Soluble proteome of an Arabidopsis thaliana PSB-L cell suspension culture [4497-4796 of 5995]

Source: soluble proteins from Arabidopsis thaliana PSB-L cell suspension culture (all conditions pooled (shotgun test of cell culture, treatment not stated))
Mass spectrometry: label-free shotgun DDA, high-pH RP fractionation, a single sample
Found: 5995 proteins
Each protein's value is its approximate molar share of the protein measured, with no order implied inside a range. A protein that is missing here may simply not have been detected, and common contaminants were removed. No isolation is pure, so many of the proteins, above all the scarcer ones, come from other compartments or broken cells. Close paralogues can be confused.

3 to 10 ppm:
AAE1 Butanoate--CoA ligase AAE1
ABCC15 Putative ABC transporter C family member 15
ABCE1 ABC transporter E family member 1
ADA2B Transcriptional adapter ADA2b
AERO2 Endoplasmic reticulum oxidoreductin-2
AHP5 Histidine-containing phosphotransfer protein 5
AIG2LD AIG2-like protein D
AIM1 Peroxisomal fatty acid beta-oxidation multifunctional protein AIM1
ALKBH9B RNA demethylase ALKBH9B
AMC1 Metacaspase-1
APC4 Anaphase-promoting complex subunit 4
APS3 ATP-sulfurylase 3, chloroplastic
ARF7 Auxin response factor 7
ARI7 Probable E3 ubiquitin-protein ligase ARI7
ARI8 Probable E3 ubiquitin-protein ligase ARI8
At1g01840 AP2-like ethylene-responsive transcription factor SNZ
At1g05410 AT1G05410 protein
At1g06620 1-aminocyclopropane-1-carboxylate oxidase homolog 1
At1g09870 Multiple inositol polyphosphate phosphatase 1
At1g10590 At1g10590/F20B24_1
At1g11820 Glucan endo-1,3-beta-glucosidase 1
At1g11905 Endoplasmic reticulum transmembrane protein
At1g12775/At1g12620 Pentatricopeptide repeat-containing protein At1g12775, mitochondrial
At1g12930 ARM repeat superfamily protein
At1g20540 Transducin/WD40 repeat-like superfamily protein
At1g21770 Acyl-CoA N-acyltransferases (NAT) superfamily protein
At1g27150 T7N9.21
At1g27430 GYF domain-containing protein
At1g27530 Ubiquitin-fold modifier-conjugating enzyme 1
At1g27752 Ubiquitin system component Cue protein
At1g32360 Zinc finger CCCH domain-containing protein 12
At1g33040 Nascent polypeptide-associated complex subunit alpha-like protein 5
At1g43900 Probable protein phosphatase 2C 11
At1g49920 MuDR family transposase
At1g50730 Uncharacterized protein
At1g52370 Large ribosomal subunit protein uL22c
At1g53345 DHHA1 domain protein
At1g56290 CwfJ-like family protein
At1g61100 Disease resistance protein (TIR class)
At1g64600 At1g64600
At1g65280 DNAJ heat shock N-terminal domain-containing protein
At1g71080 At1g71080/F23N20_7
At1g71180 Probable 3-hydroxyisobutyrate dehydrogenase-like 3, mitochondrial
At1g75560 DNA-binding protein
At1g76050 RNA pseudouridine synthase 2, chloroplastic
At1g76820 Eukaryotic translation initiation factor 5B
At1g78150 AT1G78150 protein
At2g15760 At2g15760
At2g16405 At2g16405
At2g16710 Iron-sulfur assembly protein IscA-like 1, mitochondrial
At2g18245 Alpha/beta-Hydrolases superfamily protein
At2g26680 Expressed protein
At2g29580 Zinc finger CCCH domain-containing protein 25
At2g29590 Acyl-coenzyme A thioesterase 13
At2g36360 AT2G36360 protein
At2g37370 Centrosomal protein of 135 kDa-like protein
At2g39170 MEF2BNB-like protein
At2g41900 Zinc finger CCCH domain-containing protein 30
At2g44580 Zinc ion binding protein
At2g44710 At2g44720/F16B22.21
At2g45640 Histone deacetylase complex subunit SAP18
At2g47020 Peptide chain release factor 1, mitochondrial
At3g01400 ARM repeat superfamily protein
At3g01450 ARM repeat superfamily protein
At3g01560 Proline-rich receptor-like kinase, putative (DUF1421)
At3g01820 Probable adenylate kinase 7, mitochondrial
At3g03610 ELMO/CED-12 family protein
At3g04760 Pentatricopeptide repeat-containing protein At3g04760, chloroplastic
At3g04950 SEC-C motif protein
At3g06920 Pentatricopeptide repeat-containing protein At3g06920
At3g10880 Tropomyosin
At3g11230 Protein yippee-like At3g11230
At3g14920 Peptide-N4-(N-acetyl-beta-glucosaminyl)asparagine amidase A protein
At3g17740 At3g17740
At3g19630 Radical SAM superfamily protein
At3g19870 AP-5 complex subunit beta-like protein
At3g24530 AAA-type ATPase family protein / ankyrin repeat family protein
At3g26990 At3g26990
At3g28370 Spindle assembly checkpoint component
At3g32930 6,7-dimethyl-8-ribityllumazine synthase
At3g47890 Ubiquitin carboxyl-terminal hydrolase-related protein
At3g53390 Transducin/WD40 repeat-like superfamily protein
At3g58210 MATH domain and coiled-coil domain-containing protein At3g58210
At3g59200 F-box/LRR-repeat protein At3g59200
At3g61480 Quinoprotein amine dehydrogenase, beta chain-like RIC1-like guanyl-nucleotide exchange factor
At3g62140 NEFA-interacting nuclear protein
At4g12070 Uncharacterized protein At4g12070/F16J13_140
At4g22360 SWIB complex BAF60b domain-containing protein
At4g24930 Thylakoid lumenal 17.9 kDa protein, chloroplastic
At4g26160 Thioredoxin-like 2-1, chloroplastic
At4g26450 Uncharacterized protein At4g26450
At4g26910 Dihydrolipoyllysine-residue succinyltransferase component of 2-oxoglutarate dehydrogenase complex 2, mitochondrial
At4g27340 tRNA (guanine(37)-N(1))-methyltransferase 2
At4g30490 AFG1-like ATPase family protein
At5g03660 AT5g03660/F17C15_80
At5g07340 Calnexin homolog 2
At5g08310 Putative pentatricopeptide repeat-containing protein At5g08310, mitochondrial
At5g10190 Major facilitator superfamily protein
At5g11280 Tail fiber
At5g11560 ER membrane protein complex subunit 1
At5g12950 Proline-tRNA ligase (DUF1680)
At5g13210 AT5g13210/T31B5_30
At5g14170 SWI/SNF complex component SNF12 homolog
At5g19950 Tudor domain protein (DUF1767)
At5g22080 Chaperone DnaJ-domain superfamily protein
At5g24450 Transcription factor IIIC, subunit 5
At5g30490 At5g30145
At5g37980 Allyl alcohol dehydrogenase; NADP-dependent oxidoreductase-like protein
At5g46420 16S rRNA processing protein RimM family
At5g47430 E3 ubiquitin ligase PQT3-like
At5g65560 Pentatricopeptide repeat-containing protein At5g65560
At5g65910 BSD domain-containing protein
At5g67150 Anthranilate N-hydroxycinnamoyl/benzoyltransferase-like protein
ATG16 Autophagy-related protein 16
BPM5 BTB/POZ and MATH domain-containing protein 5
BSK1 Serine/threonine-protein kinase BSK1
CAF1-10 Probable CCR4-associated factor 1 homolog 10
CBSCBSPB4/CBSCBSPB5 CBS domain-containing protein CBSCBSPB4
CCR1 Cinnamoyl-CoA reductase 1
CCZ1B Vacuolar fusion protein CCZ1 homolog B
CDKC-2 Cyclin-dependent kinase C-2
CEL1 Endoglucanase 8
CHLD Magnesium-chelatase subunit ChlD, chloroplastic
CHLG Chlorophyll synthase, chloroplastic
CHR11 ISWI chromatin-remodeling complex ATPase CHR11
CIB22 NADH dehydrogenase [ubiquinone] 1 beta subcomplex subunit 9
COX15 Heme A synthase COX15
CP5 2-oxoglutarate (2OG) and Fe(II)-dependent oxygenase superfamily protein
CPK6/CPK26 Calcium-dependent protein kinase 6
CPSF30 30-kDa cleavage and polyadenylation specificity factor 30
CPSF73-II Cleavage and polyadenylation specificity factor subunit 3-II
CUL2 Cullin-2
CW7 CW7
CXE20 Carboxylesterase 20
CYCT1-5 Cyclin-T1-5
CYP28 Peptidyl-prolyl cis-trans isomerase CYP28, chloroplastic
CYP74A Allene oxide synthase, chloroplastic
CYTB5-D Cytochrome B5 isoform D
DBR1 Lariat debranching enzyme
DIT1 Dicarboxylate transporter 1, chloroplastic
DUF179 Thioredoxin domain-containing protein
DYRKP-2A Protein kinase superfamily protein
EER5 Enhanced ethylene response protein 5
EMB86 Alanine--tRNA ligase, chloroplastic/mitochondrial
ENGA-2 GTPase Der
EZA1 Histone-lysine N-methyltransferase EZA1
F12A12.150 DCL protein (DUF3223)
F22G10.1 K+-H+ exchange-like protein
F26A9.19 At1g71430
FAAH Fatty acid amide hydrolase
FAR1 Protein FAR-RED IMPAIRED RESPONSE 1
FCLY Farnesylcysteine lyase
FIP2 FH protein interacting protein FIP2
FIPS5 FIP1[V]-like protein
FKGP Bifunctional fucokinase/GDP-fucose pyrophosphorylase
FL1 Auxin canalization protein (DUF828)
FLDH NAD(P)-binding Rossmann-fold superfamily protein
FTSH11 ATP-dependent zinc metalloprotease FTSH 11, chloroplastic/mitochondrial
GCP4 Gamma-tubulin complex component 4
GGB Geranylgeranyl transferase type-1 subunit beta
GMI1 Structural maintenance of chromosomes flexible hinge domain-containing protein GMI1
GPA1 Guanine nucleotide-binding protein alpha-1 subunit
GPAT9 Glycerol-3-phosphate acyltransferase 9
GPC1 Glycerophosphocholine acyltransferase 1
GPT2 At3g53320
GRH1 GRR1-like protein 1
GTF2H2 General transcription factor IIH subunit 2
GUN4 Tetrapyrrole-binding protein, chloroplastic
HEME1 Uroporphyrinogen decarboxylase 1, chloroplastic
HINT4 Bifunctional adenosine 5'-phosphosulfate phosphorylase/adenylylsulfatase HINT4
HSP23.6 23.6 kDa heat shock protein, mitochondrial
HY2 Phytochromobilin:ferredoxin oxidoreductase, chloroplastic
ICR3 Interactor of constitutive active ROPs 3
ISI1 Binding protein
JAL16 Jacalin-related lectin 16
LST8-1 Target of rapamycin complex subunit LST8-1
MAC9.6 Stress up-regulated Nod 19 protein
MAG2 RINT1-like protein MAG2
MAGL1 Alpha/beta-Hydrolases superfamily protein
MCL19.25 RNA-binding KH domain-containing protein
MCTP16 Multiple C2 domain and transmembrane region protein 16
MDAR4 Monodehydroascorbate reductase 4, peroxisomal
MED23 Mediator of RNA polymerase II transcription subunit 23
MEKK1 Mitogen-activated protein kinase kinase kinase 1
MENB 1,4-dihydroxy-2-naphthoyl-CoA synthase, peroxisomal
MHJ24.14 AT5g64160/MHJ24_14
MHM17.2 Proteinase inhibitor I25, cystatin, conserved region
MJG14.18 Protein prenylyltransferase superfamily protein
MLBP1 Polyketide cyclase / dehydrase and lipid transport protein
MNS1 Mannosyl-oligosaccharide 1,2-alpha-mannosidase MNS1
MPK16 Mitogen-activated protein kinase 16
MPS1 Serine/threonine-protein kinase MPS1
MSG15.17 Agenet domain-containing protein
MSH1 DNA mismatch repair protein MSH1, mitochondrial
MSL1 Mechanosensitive ion channel protein 1, mitochondrial
MUA2.19 Kinase superfamily with octicosapeptide/Phox/Bem1p domain-containing protein
MXK3.14 Serine/Threonine-kinase
MZA15.26 AT5G46840 protein
NIFU3 NifU-like protein 3, chloroplastic
NPSN13 Novel plant SNARE 13
NRP2 NAP1-related protein 2
NRPB12 DNA-directed RNA polymerases II, IV and V subunit 12
NRPC7 DNA-directed RNA polymerase subunit
NSE4A Non-structural maintenance of chromosomes element 4 homolog A
NTP8 Nucleotidyltransferase
NUP1 Nuclear pore complex protein NUP1
NUP98A Nuclear pore complex protein NUP98A
OEX1 5'-3' exonuclease family protein
ORP1C Oxysterol-binding protein-related protein 1C
OST48 Dolichyl-diphosphooligosaccharide--protein glycosyltransferase 48 kDa subunit
OXR2 Expressed protein
PABN3 Polyadenylate-binding protein 3
PAC Protein PALE CRESS, chloroplastic
PAP12 Probable plastid-lipid-associated protein 12, chloroplastic
PARP1 Poly [ADP-ribose] polymerase 1
PCMP-E21 Pentatricopeptide repeat-containing protein At1g77170, mitochondrial
PCMP-H90 Pentatricopeptide repeat-containing protein At5g13270, chloroplastic
PDE327 FAD/NAD(P)-binding oxidoreductase family protein
PDPK1/PDPK2 3-phosphoinositide-dependent protein kinase 1
PES2 Phytyl ester synthase 2, chloroplastic
petA Cytochrome f
PEX1 Peroxisomal ATPase PEX1
PFK2 ATP-dependent 6-phosphofructokinase 2
PHD1 PHD finger-containing protein 1
PHF1 SEC12-like protein 1
PKL CHD3-type chromatin-remodeling factor PICKLE
PLA1 Phospholipase A I
PMS1 DNA mismatch repair protein PMS1
POL2A DNA polymerase epsilon catalytic subunit A
PPC4-2 Probable protein phosphatase 2C 21
PPCS2 Phosphopantothenate--cysteine ligase 2
PPD6 PsbP domain-containing protein 6, chloroplastic
PSBS Photosystem II 22 kDa protein, chloroplastic
PTI12 PTI1-like tyrosine-protein kinase 2
PURA1 Transcription factor Pur-alpha 1
QQT1 GPN-loop GTPase QQT1
RABA1D Ras-related protein RABA1d
RABA1G/RABA1F/RABA1H Ras-related protein RABA1g
RAF20 RAF-like serine/threonine-protein kinase 20
RAF28 non-specific serine/threonine protein kinase
RBCS-3B/RBCS-2B/RBCS-1B Ribulose bisphosphate carboxylase small subunit 3B, chloroplastic
RECG1 ATP-dependent DNA helicase homolog RECG1, chloroplastic/mitochondrial
REF6 Lysine-specific demethylase REF6
RFC1 Replication factor C subunit 1
RGLG2 E3 ubiquitin-protein ligase RGLG2
RH10 DEAD-box ATP-dependent RNA helicase 10
RH48 Probable DEAD-box ATP-dependent RNA helicase 48
RNS1 Ribonuclease 1
ROS3 Protein REPRESSOR OF SILENCING 3
RSH1 Putative GTP diphosphokinase RSH1, chloroplastic
SARD4 Protein SAR DEFICIENT 4
SBE3 1,4-alpha-glucan-branching enzyme 3, chloroplastic/amyloplastic
SC35 Serine/arginine-rich splicing factor SC35
SCD1 DENN domain and WD repeat-containing protein SCD1
SCI1 Style cell-cycle inhibitor 1
SCS Calcium-binding EF-hand family protein
SDN3 Small RNA degrading nuclease 3
SEC SecY protein transport family protein
SEC23C Protein transport protein SEC23 C
SGF11 SAGA-associated factor 11
SH3P2 SH3 domain-containing protein 2
SIA2 Sialyltransferase-like protein 2
SKIP1 F-box protein SKIP1
SNL1 Paired amphipathic helix protein Sin3-like 1
SNL2 Paired amphipathic helix protein Sin3-like 2
SNX2B Sorting nexin 2B
SRF1 Protein STRUBBELIG-RECEPTOR FAMILY 1
SRRP1 AT3g23700/MYM9_3
SSL10 Protein STRICTOSIDINE SYNTHASE-LIKE 10
STY46 Serine/threonine-protein kinase STY46
SUO Protein SUO
SVP MADS-box protein SVP
SWEETIE Protein SWEETIE
SYD Chromatin structure-remodeling complex protein SYD
SYP22 Syntaxin-22
T12C14_30 At3g62330
T16O9.18 Class I peptide chain release factor
T17J13.200 RING-type E3 ubiquitin transferase
TAF15B Transcription initiation factor TFIID subunit 15b
TFCC Tubulin-folding cofactor C
THF1 Protein THYLAKOID FORMATION 1, chloroplastic
TL29 Thylakoid lumenal 29 kDa protein, chloroplastic
TOUSLED Serine/threonine-protein kinase TOUSLED
TPR4 Topless-related protein 4
TRB1 Telomere repeat-binding factor 1
TWD40-1 Transducin/WD40 repeat-like superfamily protein
UEV1B Ubiquitin-conjugating enzyme E2 variant 1B
UGT76E9 UDP-glycosyltransferase 76E9
UPL3 E3 ubiquitin-protein ligase UPL3
VAMP714 Vesicle-associated membrane protein 714
VAR3 Zinc finger protein VAR3, chloroplastic
VEN4 AT5g40270/MSN9_170
VPS18 Vacuolar sorting protein 18
VQ33 VQ motif-containing protein 33
WOX11 WUSCHEL-related homeobox 11
WRKY23 WRKY transcription factor 23
WSS1B Zinc metalloproteinase-like protein
XRCC1 DNA-repair protein XRCC1
YUP8H12.12 At1g05270
YUP8H12R.20 ARM repeat superfamily protein